Title: Saccharomyces cerevisiae RPS11B – Small ribosomal subunit protein uS17B

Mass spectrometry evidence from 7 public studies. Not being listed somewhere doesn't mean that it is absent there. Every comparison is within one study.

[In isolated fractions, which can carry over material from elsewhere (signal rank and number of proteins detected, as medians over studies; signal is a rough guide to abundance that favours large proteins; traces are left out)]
* cultured cells, nucleus: no. 93 of 3400 (1 study)
* cultured cells, chromatin: no. 120 of 4300 (2 studies, 42 to 200)
* cultured cells, ribosomes: no. 110 of 1900 (1 study)
* cultured cells, vacuolar membrane: no. 260 of 2600 (1 study)

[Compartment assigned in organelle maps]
* ribosome: yeast cells

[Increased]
* 12 °C vs 30 °C, in Saccharomyces cerevisiae bioethanol strain Ethanol Red grown in anaerobic glucose-limited chemostats: 4.5× (n=3)